**C6T0U9, DUF538 domain-containing protein in Glycine max**

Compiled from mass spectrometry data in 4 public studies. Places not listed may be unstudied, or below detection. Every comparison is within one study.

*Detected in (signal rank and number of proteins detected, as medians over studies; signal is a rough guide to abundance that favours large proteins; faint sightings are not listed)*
- seed — no. 960 of 3500 (1 study)
- leaf — no. 1700 of 4500 (2 studies, 910 to 2500)
- alternative protein food — no. 2600 of 4300 (1 study)

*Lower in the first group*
- first trifoliate leaves of soybean (Williams 82) seedlings grown hydroponically; low phosphate vs high phosphate: quantified only in High phosphate (n=3)